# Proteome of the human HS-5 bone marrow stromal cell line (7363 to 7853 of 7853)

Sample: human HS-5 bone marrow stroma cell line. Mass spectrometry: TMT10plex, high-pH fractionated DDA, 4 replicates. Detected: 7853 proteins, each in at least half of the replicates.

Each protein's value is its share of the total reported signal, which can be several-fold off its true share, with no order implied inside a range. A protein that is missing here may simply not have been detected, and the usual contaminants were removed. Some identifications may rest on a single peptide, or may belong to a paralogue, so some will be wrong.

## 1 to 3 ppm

| symbol | name |
| --- | --- |
| A0A087X232 | Complement C1s subcomponent |
| ABCA1 | Phospholipid-transporting ATPase ABCA1 |
| ABCA12 | Glucosylceramide transporter ABCA12 |
| ABCA2 | ATP-binding cassette sub-family A member 2 |
| ABHD17A | Alpha/beta hydrolase domain-containing protein 17A |
| ACTMAP | Actin maturation protease |
| ADAT3 | Probable inactive tRNA-specific adenosine deaminase-like protein 3 |
| ADCY9 | Adenylate cyclase type 9 |
| AEN | Apoptosis-enhancing nuclease |
| AGTPBP1 | Cytosolic carboxypeptidase 1 |
| ALDH3B1 | Aldehyde dehydrogenase family 3 member B1 |
| ALG10 | Dol-P-Glc:Glc(2)Man(9)GlcNAc(2)-PP-Dol alpha-1,2-glucosyltransferase |
| ALKBH2 | DNA oxidative demethylase ALKBH2 |
| AMMECR1L | AMMECR1-like protein |
| ANAPC16 | Anaphase-promoting complex subunit 16 |
| ANKRD16 | Ankyrin repeat domain-containing protein 16 |
| ANKRD39 | Ankyrin repeat domain-containing protein 39 |
| APBB1 | Amyloid beta A4 precursor protein-binding family B member 1 |
| APBB2 | Amyloid beta precursor protein binding family B member 2 |
| APOBEC3F | DNA dC->dU-editing enzyme APOBEC-3F |
| AREL1 | Apoptosis-resistant E3 ubiquitin protein ligase 1 |
| ARHGAP32 | Rho GTPase-activating protein 32 |
| ARMC5 | Armadillo repeat-containing protein 5 |
| ARPP19 | cAMP-regulated phosphoprotein 19 |
| ARSK | Arylsulfatase K |
| ASXL2 | Putative Polycomb group protein ASXL2 |
| ATXN7 | Ataxin-7 |
| ATXN7L3 | Ataxin-7-like protein 3 |
| B3GNT9 | UDP-GlcNAc:betaGal beta-1,3-N-acetylglucosaminyltransferase 9 |
| B4GALNT3 | Beta-1,4-N-acetylgalactosaminyltransferase 3 |
| BACE1 | Beta-secretase 1 |
| BBOX1 | Gamma-butyrobetaine dioxygenase |
| BCL7C | B-cell CLL/lymphoma 7 protein family member C |
| BHLHE41 | Class E basic helix-loop-helix protein 41 |
| BLZF1 | Golgin-45 |
| BMPR2 | Bone morphogenetic protein receptor type-2 |
| BORA | Protein aurora borealis |
| BRDT | Bromodomain testis-specific protein |
| BRSK2 | Serine/threonine-protein kinase BRSK2 |
| C14orf119 | Uncharacterized protein C14orf119 |
| C15ORF41 | CDAN1-interacting nuclease 1 |
| C1orf122 | Uncharacterized protein C1orf122 |
| C5ORF45 | UPF0544 protein C5orf45 |
| C9orf40 | Uncharacterized protein C9orf40 |
| C9orf72 | Guanine nucleotide exchange factor C9orf72 |
| CA2 | Carbonic anhydrase 2 |
| CADPS2 | Calcium-dependent secretion activator 2 |
| CASP2 | Caspase-2 |
| CASP8AP2 | CASP8-associated protein 2 |
| CASTOR2 | Cytosolic arginine sensor for mTORC1 subunit 2 |
| CBLL1 | E3 ubiquitin-protein ligase Hakai |
| CC2D2A | Coiled-coil and C2 domain-containing protein 2A |
| CCDC117 | Coiled-coil domain-containing protein 117 |
| CDC26 | Anaphase-promoting complex subunit CDC26 |
| CDC37L1 | Hsp90 co-chaperone Cdc37-like 1 |
| CELF6 | CUGBP Elav-like family member 6 |
| CENPQ | Centromere protein Q |
| CEP63 | Centrosomal protein of 63 kDa |
| CHST10 | Carbohydrate sulfotransferase 10 |
| CLK2 | Dual-specificity protein kinase CLK2 |
| CLUAP1 | Clusterin-associated protein 1 |
| CMPK2 | UMP-CMP kinase 2, mitochondrial |
| CNOT6L | CCR4-NOT transcription complex subunit 6-like |
| COL18A1 | Collagen alpha-1(XVIII) chain |
| COQ10B | Coenzyme Q-binding protein COQ10 homolog B, mitochondrial |
| COQ7 | 5-demethoxyubiquinone hydroxylase, mitochondrial |
| CORO2B | Coronin-2B |
| CPTP | Ceramide-1-phosphate transfer protein |
| CSNK1G1 | Casein kinase I isoform gamma-1 |
| CTAG2 | Cancer/testis antigen 2 |
| CTDSP2 | Carboxy-terminal domain RNA polymerase II polypeptide A small phosphatase 2 |
| CTH | Cystathionine gamma-lyase |
| CYFIP2 | Cytoplasmic FMR1-interacting protein 2 |
| DCTPP1 | dCTP pyrophosphatase 1 |
| DEDD | Death effector domain containing, isoform CRA_b |
| DNAAF9 | Dynein axonemal assembly factor 9 |
| DNLZ | DNL-type zinc finger protein |
| DOP1A | Protein DOP1A |
| DPH3 | Diphthamide biosynthesis protein 3 |
| DSCC1 | Sister chromatid cohesion protein DCC1 |
| DUSP14 | Dual specificity protein phosphatase 14 |
| DUSP6 | Dual-specificity protein phosphatase 6 |
| DXO | Decapping and exoribonuclease protein |
| E7EQL1 | Ferredoxin-2, mitochondrial |
| EEIG2 | EEIG family member 2 |
| EIF1B | Eukaryotic translation initiation factor 1b |
| EPHA4 | Ephrin type-A receptor 4 |
| ERCC8 | DNA excision repair protein ERCC-8 |
| ERN1 | Serine/threonine-protein kinase/endoribonuclease IRE1 |
| EXO5 | Exonuclease V |
| F2R | Proteinase-activated receptor 1 |
| FAM169A | Soluble lamin-associated protein of 75 kDa |
| FAM195A | Protein FAM195A |
| FAM200C | Protein FAM200C |
| FAM50B | Protein FAM50B |
| FAM86C2P | Putative protein FAM86C2P |
| FANCG | Fanconi anemia group G protein |
| FAR2 | Fatty acyl-CoA reductase 2 |
| FAT4 | Protocadherin Fat 4 |
| FBXL16 | F-box/LRR-repeat protein 16 |
| FBXO18 | F-box DNA helicase 1 |
| FEM1A | Protein fem-1 homolog A |
| FICD | Protein adenylyltransferase FICD |
| FLI1 | Friend leukemia integration 1 transcription factor |
| FN3K | Fructosamine-3-kinase |
| FOXP4 | Forkhead box protein P4 |
| GAB1 | GRB2-associated-binding protein 1 |
| GAREM1 | GRB2-associated and regulator of MAPK protein 1 |
| GAS2L3 | GAS2-like protein 3 |
| GID4 | Glucose-induced degradation protein 4 homolog |
| GJC1 | Gap junction gamma-1 protein |
| GMNN | Geminin |
| GPN3 | GPN-loop GTPase 3 |
| GRAMD4 | GRAM domain-containing protein 4 |
| GRB10 | Growth factor receptor-bound protein 10 |
| GUCY1B3 | Guanylate cyclase 1, soluble, beta 3, isoform CRA_c |
| HAUS2 | HAUS augmin-like complex subunit 2 |
| HEPH | Hephaestin |
| HERC6 | Probable E3 ubiquitin-protein ligase HERC6 |
| HGFAC | Hepatocyte growth factor activator |
| HOXC8 | Homeobox protein Hox-C8 |
| HRH1 | Histamine H1 receptor |
| HSPBAP1 | HSPB1-associated protein 1 |
| ID1 | DNA-binding protein inhibitor ID-1 |
| ID3 | DNA-binding protein inhibitor ID-3 |
| IGFBP4 | Insulin-like growth factor-binding protein 4 |
| ING2 | Inhibitor of growth protein 2 |
| INPP5E | Phosphatidylinositol polyphosphate 5-phosphatase type IV |
| ISM1 | Isthmin-1 |
| JCAD | Junctional cadherin 5-associated protein |
| KALRN | HCG2022551, isoform CRA_j |
| KANSL3 | KAT8 regulatory NSL complex subunit 3 |
| KCTD17 | BTB/POZ domain-containing protein KCTD17 |
| KCTD4 | BTB/POZ domain-containing protein KCTD4 |
| KLHL36 | Kelch-like protein 36 |
| LAMA1 | Laminin subunit alpha-1 |
| LAMTOR5 | Ragulator complex protein LAMTOR5 |
| LARP1B | La-related protein 1B |
| LDHAL6A | L-lactate dehydrogenase |
| LIMK1 | LIM domain kinase 1 |
| LIPE | Hormone-sensitive lipase |
| LMBR1 | Limb region 1 protein homolog |
| LNX2 | Ligand of Numb protein X 2 |
| LPAR1 | LPAR1 protein |
| LPIN3 | Phosphatidate phosphatase LPIN3 |
| LRRC14 | Leucine-rich repeat-containing protein 14 |
| LTBR | Tumor necrosis factor receptor superfamily member 3 |
| LYRM7 | Complex III assembly factor LYRM7 |
| MAP3K11 | Mitogen-activated protein kinase kinase kinase 11 |
| MAPK9 | Mitogen-activated protein kinase 9 |
| MARK4 | MAP/microtubule affinity-regulating kinase 4 |
| MBLAC1 | Metallo-beta-lactamase domain-containing protein 1 |
| MED31 | Mediator of RNA polymerase II transcription subunit 31 |
| MED8 | Mediator of RNA polymerase II transcription subunit 8 |
| MELTF | Melanotransferrin |
| METTL15 | 12S rRNA N(4)-cytidine methyltransferase METTL15 |
| METTL18 | Histidine protein methyltransferase 1 homolog |
| METTL22 | Methyltransferase-like protein 22 |
| METTL2A | tRNA N(3)-cytidine methyltransferase METTL2A |
| MEX3D | RNA-binding protein MEX3D |
| MGST2 | Microsomal glutathione S-transferase 2 |
| MIER3 | Mesoderm induction early response protein 3 |
| MIS12 | Protein MIS12 homolog |
| MKKS | Alternative protein MKKS |
| MND1 | Meiotic nuclear division protein 1 homolog |
| MRFAP1 | MORF4 family-associated protein 1 |
| MRPL12 | Large ribosomal subunit protein bL12m |
| MRPL54 | Large ribosomal subunit protein mL54 |
| MRPS21 | Small ribosomal subunit protein bS21m |
| MRS2 | Magnesium transporter MRS2 homolog, mitochondrial |
| MSANTD2 | Myb/SANT-like DNA-binding domain-containing protein 2 |
| MSRB2 | Methionine-R-sulfoxide reductase B2, mitochondrial |
| MT1X | Metallothionein-1X |
| MTFP1 | Mitochondrial fission process protein 1 |
| MTFR1 | Mitochondrial fission regulator 1 |
| MTHFR | Methylenetetrahydrofolate reductase (NADPH) |
| MUM1 | PWWP domain-containing protein MUM1 |
| MVB12B | Multivesicular body subunit 12B |
| NAALAD2 | N-acetylated-alpha-linked acidic dipeptidase 2 |
| NABP1 | SOSS complex subunit B2 |
| NBR1 | Next to BRCA1 gene 1 protein |
| NCOA6 | Nuclear receptor coactivator 6 |
| NDN | Necdin |
| NEBL | Nebulette |
| NFYB | Nuclear transcription factor Y subunit beta |
| NME4 | Nucleoside diphosphate kinase, mitochondrial |
| NOL4L | Nucleolar protein 4-like |
| NRG1 | Pro-neuregulin-1, membrane-bound isoform |
| NRGN | Neurogranin |
| NUDT8 | Mitochondrial coenzyme A diphosphatase NUDT8 |
| OGG1 | N-glycosylase/DNA lyase |
| ORAI1 | Calcium release-activated calcium channel protein 1 |
| ORAI3 | Protein orai-3 |
| ORAOV1 | Oral cancer overexpressed 1 |
| PACS2 | Phosphofurin acidic cluster sorting protein 2 |
| PBX2 | Pre-B-cell leukemia transcription factor 2 |
| PCDHB16 | Protocadherin beta-16 |
| PCDHB2 | Protocadherin beta-2 |
| PCGF6 | Polycomb group RING finger protein 6 |
| PDCD2L | Programmed cell death protein 2-like |
| PHLPP2 | PH domain leucine-rich repeat-containing protein phosphatase 2 |
| PKP3 | Plakophilin-3 |
| POLR3K | DNA-directed RNA polymerase III subunit RPC10 |
| POM121 | Nuclear envelope pore membrane protein POM 121 |
| POU2F1 | POU domain protein |
| PPP3CC | Serine/threonine-protein phosphatase 2B catalytic subunit gamma isoform |
| PRDM10 | PR domain zinc finger protein 10 |
| PRDM11 | PR domain-containing protein 11 |
| PRKAA2 | 5'-AMP-activated protein kinase catalytic subunit alpha-2 |
| PRR14 | Proline-rich protein 14 |
| PRSS23 | Serine protease 23 |
| PTOV1 | Prostate tumor-overexpressed gene 1 protein |
| PTPRE | Receptor-type tyrosine-protein phosphatase epsilon |
| PUS10 | tRNA pseudouridine synthase Pus10 |
| R3HDM1 | R3H domain-containing protein 1 |
| RAB11FIP3 | Rab11 family-interacting protein 3 |
| RAB17 | Ras-related protein Rab-17 |
| RARA | Retinoic acid receptor alpha |
| RAVER2 | Ribonucleoprotein PTB-binding 2 |
| RBM4B | RNA-binding protein 4B |
| RFLNB | Refilin-B |
| RNF149 | E3 ubiquitin-protein ligase RNF149 |
| RTEL1 | Regulator of telomere elongation helicase 1 |
| SCARB1 | SCARB1 protein |
| SECISBP2 | Selenocysteine insertion sequence-binding protein 2 |
| SEMA3A | Semaphorin-3A |
| SERGEF | Secretion-regulating guanine nucleotide exchange factor |
| SFT2D1 | Vesicle transport protein SFT2A |
| SFXN2 | Sideroflexin-2 |
| SFXN5 | Sideroflexin-5 |
| SGK3 | Serine/threonine-protein kinase Sgk3 |
| SIMC1 | SUMO-interacting motif-containing protein 1 |
| SIRT7 | NAD-dependent protein deacetylase sirtuin-7 |
| SLC11A2 | Natural resistance-associated macrophage protein 2 |
| SLC22A4 | Solute carrier family 22 member 4 |
| SLC25A44 | Solute carrier family 25 member 44 |
| SLC2A10 | Solute carrier family 2, facilitated glucose transporter member 10 |
| SLC35D2 | UDP-N-acetylglucosamine/UDP-glucose/GDP-mannose transporter |
| SLC35F2 | Solute carrier family 35 member F2 |
| SLC39A1 | Zinc transporter ZIP1 |
| SLC5A6 | Sodium-dependent multivitamin transporter |
| SLC6A15 | Sodium-dependent neutral amino acid transporter B(0)AT2 |
| SLCO4A1 | Solute carrier organic anion transporter family member |
| SMAD1 | Mothers against decapentaplegic homolog 1 |
| SMAGP | Small cell adhesion glycoprotein |
| SMIM7 | Small integral membrane protein 7 |
| SMPD2 | Sphingomyelin phosphodiesterase 2 |
| SNAPC3 | snRNA-activating protein complex subunit 3 |
| SP140L | Nuclear body protein SP140-like protein |
| SP4 | Transcription factor Sp4 |
| SPATA2 | Spermatogenesis-associated protein 2 |
| SPICE1 | Spindle and centriole-associated protein 1 |
| SPINDOC | Spindlin interactor and repressor of chromatin-binding protein |
| SRSF8 | Serine/arginine-rich splicing factor 8 |
| ST3GAL2 | CMP-N-acetylneuraminate-beta-galactosamide-alpha-2,3-sialyltransferase 2 |
| STAG3 | Cohesin subunit SA-3 |
| TADA1 | Transcriptional adapter 1 |
| TATDN2 | 3'-5' RNA nuclease TATDN2 |
| TBC1D7 | TBC1 domain family member 7 |
| TBKBP1 | TANK-binding kinase 1-binding protein 1 |
| TBX3 | T-box transcription factor TBX3 |
| TDRP | Testis development-related protein |
| TERF1 | Telomeric repeat-binding factor 1 |
| TGIF1 | Homeobox protein TGIF1 |
| THEM4 | Acyl-coenzyme A thioesterase THEM4 |
| TIGD5 | Tigger transposable element-derived protein 5 |
| TIMM17A | Mitochondrial import inner membrane translocase subunit Tim17-A |
| TMCC3 | Transmembrane and coiled-coil domain family 3, isoform CRA_c |
| TMEM119 | Transmembrane protein 119 |
| TMEM131L | Transmembrane protein 131-like |
| TMEM184C | Transmembrane protein 184C |
| TMEM231 | Transmembrane protein 231 |
| TMEM248 | Transmembrane protein 248 |
| TMEM54 | Transmembrane protein 54 |
| TMPPE | Transmembrane protein with metallophosphoesterase domain |
| TMSB15C | Thymosin beta 15C |
| TNFAIP1 | BTB/POZ domain-containing adapter for CUL3-mediated RhoA degradation protein 2 |
| TNFRSF10A | Tumor necrosis factor receptor superfamily member 10A |
| TOX2 | TOX high mobility group box family member 2 |
| TPRA1 | Transmembrane protein adipocyte-associated 1 |
| TRIM16 | Tripartite motif-containing protein 16 |
| TROAP | Tastin |
| TSKU | Tsukushi |
| TTC31 | Tetratricopeptide repeat protein 31 |
| TTC8 | Tetratricopeptide repeat domain 8 isoform 1 |
| TXNRD3 | Thioredoxin reductase 3 |
| UHMK1 | Serine/threonine-protein kinase Kist |
| URM1 | Ubiquitin-related modifier 1 |
| UVSSA | UV-stimulated scaffold protein A |
| VAMP2 | Vesicle-associated membrane protein 2 |
| VIMP | Selenoprotein S |
| VMP1 | Vacuole membrane protein 1 |
| VRK3 | Inactive serine/threonine-protein kinase VRK3 |
| WASH6P | WAS protein family homolog 6 |
| WRAP53 | Telomerase Cajal body protein 1 |
| YAE1 | Protein YAE1 homolog |
| ZBTB41 | Zinc finger and BTB domain-containing protein 41 |
| ZCCHC7 | Zinc finger CCHC domain-containing protein 7 |
| ZNF131 | Zinc finger protein 131 |
| ZNF346 | Zinc finger protein 346 |
| ZNF385A | Zinc finger protein 385A |
| ZNF561 | Zinc finger protein 561 |
| ZNF629 | Zinc finger protein 629 |
| ZNF646 | Zinc finger protein 646 |
| ZNF740 | Zinc finger protein 740 |
| ZNF827 | Zinc finger protein 827 |
| ZRANB1 | Ubiquitin thioesterase ZRANB1 |

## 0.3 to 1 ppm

| gene name | protein |
| --- | --- |
| ABI3 | ABI gene family member 3 |
| ADIPOR1 | Adiponectin receptor protein 1 |
| ADNP2 | Activity-dependent neuroprotector homeobox protein 2 |
| ADPRM | Manganese-dependent ADP-ribose/CDP-alcohol diphosphatase |
| AEBP2 | Zinc finger protein AEBP2 |
| AHI1 | Jouberin |
| ALKBH7 | Alpha-ketoglutarate-dependent dioxygenase alkB homolog 7, mitochondrial |
| ANKRD26 | Ankyrin repeat domain-containing protein 26 |
| ANKRD65 | Ankyrin repeat domain-containing protein 65 |
| AP3M2 | AP-3 complex subunit mu-2 |
| APOL1 | Apolipoprotein L1 |
| ARHGAP20 | Rho GTPase-activating protein 20 |
| ASAP3 | Arf-GAP with SH3 domain, ANK repeat and PH domain-containing protein 3 |
| ASF1B | Histone chaperone ASF1B |
| ASH1L | Histone-lysine N-methyltransferase ASH1L |
| BCL7B | B-cell CLL/lymphoma 7 protein family member B |
| BCOR | BCL-6 corepressor |
| BDH1 | D-beta-hydroxybutyrate dehydrogenase, mitochondrial |
| BLOC1S2 | Biogenesis of lysosome-related organelles complex 1 subunit 2 |
| BRWD1 | Bromodomain and WD repeat-containing protein 1 |
| C1orf198 | Uncharacterized protein C1orf198 |
| CAMK2B | Calcium/calmodulin-dependent protein kinase type II subunit beta |
| CCDC61 | Centrosomal protein CCDC61 |
| CCN3 | CCN family member 3 |
| CCNE2 | G1/S-specific cyclin-E2 |
| CDCA7 | Cell division cycle-associated protein 7 |
| CENPO | Centromere protein O |
| CEP41 | Centrosomal protein of 41 kDa |
| CHCHD5 | Coiled-coil-helix-coiled-coil-helix domain-containing protein 5 |
| CLIP4 | CAP-Gly domain-containing linker protein 4 |
| CLK1 | Dual-specificity protein kinase CLK1 |
| COA4 | Cytochrome c oxidase assembly factor 4 homolog, mitochondrial |
| COX19 | Cytochrome c oxidase assembly protein COX19 |
| CREM | cAMP-responsive element modulator |
| CRTC2 | CREB-regulated transcription coactivator 2 |
| CTC1 | CST complex subunit CTC1 |
| CTDSPL | CTD small phosphatase-like protein |
| DIXDC1 | Dixin |
| DNER | Delta and Notch-like epidermal growth factor-related receptor |
| E2F7 | Transcription factor E2F7 |
| EBAG9 | Receptor-binding cancer antigen-expressed on SiSo cells |
| EDEM1 | ER degradation-enhancing alpha-mannosidase-like protein 1 |
| EPB42 | Erythrocyte membrane protein band 4.2 |
| EPT1 | Ethanolaminephosphotransferase 1 |
| EXTL1 | Exostosin-like 1 |
| FANCB | Fanconi anemia group B protein |
| FANCL | E3 ubiquitin-protein ligase FANCL |
| FBRS | Probable fibrosin-1 |
| FBXO5 | F-box only protein 5 |
| FLVCR1 | Choline/ethanolamine transporter FLVCR1 |
| FUT4 | Alpha-(1,3)-fucosyltransferase 4 |
| GPBP1L1 | Vasculin-like protein 1 |
| GPC6 | Glypican-6 |
| GPR161 | G protein-coupled receptor 161, isoform CRA_b |
| GRPEL2 | GrpE protein homolog 2, mitochondrial |
| GSE1 | Genetic suppressor element 1 |
| H0YHG0 | DnaJ homolog subfamily C member 14 |
| H3BTX0 | PAXIP1-associated glutamate-rich protein 1 |
| HIVEP2 | Transcription factor HIVEP2 |
| IL13RA2 | Interleukin-13 receptor subunit alpha-2 |
| IL1A | Interleukin-1 alpha |
| IRAK3 | Interleukin-1 receptor-associated kinase 3 |
| ITGB3BP | Centromere protein R |
| JMJD4 | 2-oxoglutarate and iron-dependent oxygenase JMJD4 |
| KBTBD2 | Kelch repeat and BTB domain-containing protein 2 |
| KDM6A | Lysine-specific demethylase 6A |
| KLHL5 | Kelch-like protein 5 |
| KXD1 | KxDL motif-containing protein 1 |
| LCA5 | Lebercilin |
| LRFN4 | Leucine-rich repeat and fibronectin type-III domain-containing protein 4 |
| MAPK1IP1L | MAPK-interacting and spindle-stabilizing protein-like |
| METTL21A | Protein N-lysine methyltransferase METTL21A |
| MICU3 | Calcium uptake protein 3, mitochondrial |
| MMP20 | Matrix metalloproteinase-20 |
| MON1A | Vacuolar fusion protein MON1 homolog A |
| MUS81 | Crossover junction endonuclease MUS81 |
| NBEAL2 | Neurobeachin-like protein 2 |
| NDST2 | Bifunctional heparan sulfate N-deacetylase/N-sulfotransferase 2 |
| NFATC2 | Nuclear factor of activated T-cells, cytoplasmic 2 |
| NHSL3 | NHS-like protein 3 |
| NIPA1 | Magnesium transporter NIPA1 |
| NRIP3 | Nuclear receptor-interacting protein 3 |
| NRSN2 | Neurensin-2 |
| NTNG1 | Netrin-G1 |
| NUDT22 | Nucleoside diphosphate-linked moiety X motif 22 |
| PABIR2 | Protein FAM122B |
| PAQR7 | Membrane progestin receptor alpha |
| PARS2 | Probable proline--tRNA ligase, mitochondrial |
| PAXIP1 | PAX-interacting protein 1 |
| PBLD | Phenazine biosynthesis-like domain-containing protein |
| PCNX1 | Pecanex-like protein 1 |
| PEX2 | Peroxisome biogenesis factor 2 |
| PFKFB4 | 6-phosphofructo-2-kinase/fructose-2,6-bisphosphatase 4 |
| PHF12 | PHD finger protein 12 |
| PITPNM2 | Membrane-associated phosphatidylinositol transfer protein 2 |
| PLEK2 | Pleckstrin-2 |
| PLEKHG3 | Pleckstrin homology domain-containing family G member 3 |
| PNMA1 | Paraneoplastic antigen Ma1 |
| POLD4 | DNA polymerase delta subunit 4 |
| POLL | DNA polymerase lambda |
| PPFIA3 | Liprin-alpha-3 |
| PPFIBP2 | Liprin-beta-2 |
| PRKAB1 | 5'-AMP-activated protein kinase subunit beta-1 |
| PRR14L | Protein PRR14L |
| PSG7 | Pregnancy-specific beta-1-glycoprotein 7 |
| PTCD2 | Pentatricopeptide repeat-containing protein 2, mitochondrial |
| PUSL1 | tRNA pseudouridine synthase-like 1 |
| RBL2 | Retinoblastoma-like protein 2 |
| RC3H1 | Roquin-1 |
| RCE1 | CAAX prenyl protease 2 |
| RECQL4 | ATP-dependent DNA helicase Q4 |
| RECQL5 | ATP-dependent DNA helicase Q5 |
| RGL1 | Ral guanine nucleotide dissociation stimulator-like 1 |
| RGL2 | Ral guanine nucleotide dissociation stimulator-like 2 |
| RLIM | E3 ubiquitin-protein ligase RLIM |
| RNLS | Renalase |
| RSL24D1 | Probable ribosome biogenesis protein RLP24 |
| RTKN | Rhotekin |
| RYR3 | Ryanodine receptor 3 |
| SEMA4F | Semaphorin-4F |
| SEPSECS | O-phosphoseryl-tRNA(Sec) selenium transferase |
| SFMBT1 | Scm-like with four MBT domains protein 1 |
| SLC26A11 | Sodium-independent sulfate anion transporter |
| SLC34A3 | Sodium-dependent phosphate transport protein 2C |
| SLC6A8 | Transporter |
| SLC7A6 | Y+L amino acid transporter 2 |
| SNRK | SNF-related serine/threonine-protein kinase |
| SP2 | Transcription factor Sp2 |
| SPHK2 | Sphingosine kinase 2 |
| SSNA1 | Microtubule nucleation factor SSNA1 |
| SSX2IP | Afadin- and alpha-actinin-binding protein |
| STN1 | CST complex subunit STN1 |
| TAB3 | TAK1-binding protein 3, isoform CRA_c |
| TBC1D1 | TBC1 domain family member 1 |
| THEMIS2 | Protein THEMIS2 |
| TMEM51 | Transmembrane protein 51 |
| TNFRSF12A | Tumor necrosis factor receptor superfamily member 12A |
| TOPORS | E3 ubiquitin-protein ligase Topors |
| TPGS1 | Tubulin polyglutamylase complex subunit 1 |
| TRIM14 | Tripartite motif-containing protein 14 |
| TRIM36 | E3 ubiquitin-protein ligase TRIM36 |
| TRMT44 | Probable tRNA (uracil-O(2)-)-methyltransferase |
| TSPAN14 | Tetraspanin |
| TUBA3E | Tubulin alpha-3E chain |
| TUBB4A | Tubulin beta-4A chain |
| TWNK | Twinkle mtDNA helicase |
| ULBP2 | UL16-binding protein 2 |
| USP42 | Ubiquitin carboxyl-terminal hydrolase 42 |
| USP6NL | USP6 N-terminal-like protein |
| WDR81 | WD repeat-containing protein 81 |
| XYLT2 | Xylosyltransferase 2 |
| ZBED5 | Zinc finger BED domain-containing protein 5 |
| ZBTB24 | Zinc finger and BTB domain-containing protein 24 |
| ZMIZ2 | Zinc finger MIZ domain-containing protein 2 |
| ZNF341 | Zinc finger protein 341 |
| ZNF444 | Zinc finger protein 444 |
| ZNF507 | ZNF507 protein |
| ZNF654 | Zinc finger protein 654 |
| ZNHIT1 | Zinc finger HIT domain-containing protein 1 |
| ZNHIT2 | Zinc finger HIT domain-containing protein 2 |
| ZSCAN29 | Zinc finger and SCAN domain-containing protein 29 |

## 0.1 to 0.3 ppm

| symbol | protein |
| --- | --- |
| APBA2 | Amyloid-beta A4 precursor protein-binding family A member 2 |
| BEX1 | Protein BEX1 |
| BRCA1 | Breast cancer type 1 susceptibility protein |
| C19ORF25 | UPF0449 protein C19orf25 |
| CUL9 | Cullin-9 |
| EMILIN2 | EMILIN-2 |
| HFE | Hereditary hemochromatosis protein |
| IER3IP1 | Immediate early response 3-interacting protein 1 |
| NGRN | Neugrin |
| NUP210 | Nuclear pore membrane glycoprotein 210 |
| PARP16 | Protein mono-ADP-ribosyltransferase PARP16 |
| PASK | PAS domain-containing serine/threonine-protein kinase |
| PEX10 | Peroxisome biogenesis factor 10 |
| PIAS1 | E3 SUMO-protein ligase PIAS1 |
| POLI | DNA polymerase iota |
| PPP4R4 | Serine/threonine-protein phosphatase 4 regulatory subunit 4 |
| RAD51B | DNA repair protein RAD51 homolog 2 |
| RCBTB1 | RCC1 and BTB domain-containing protein 1 |
| RELT | Tumor necrosis factor receptor superfamily member 19L |
| REST | RE1-silencing transcription factor |
| SERPINI1 | Neuroserpin |
| SLC41A1 | Solute carrier family 41 member 1 |
| SLC66A1 | Lysosomal amino acid transporter 1 homolog |